**Cricetulus griseus I79_015057 – procollagen-lysine 5-dioxygenase [G3HVR6]**

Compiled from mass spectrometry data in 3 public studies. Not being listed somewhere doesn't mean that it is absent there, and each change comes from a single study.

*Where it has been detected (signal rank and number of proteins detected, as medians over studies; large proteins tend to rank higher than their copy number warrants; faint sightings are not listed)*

CHO-K1GS cells: rank 980 of 4700 (1 study)
CHO-K1 cells: rank 1400 of 5500 (1 study)

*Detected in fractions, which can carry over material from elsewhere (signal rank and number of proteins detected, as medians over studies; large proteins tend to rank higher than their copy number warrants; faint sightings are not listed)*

CHO cells, culture medium: rank 400 of 1400 (1 study)

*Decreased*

non-antibody-producing CHO-K1GS cells grown in shake-flask culture | stationary phase (168 h) vs exponential growth phase (96 h) | 3.7-fold (n=4)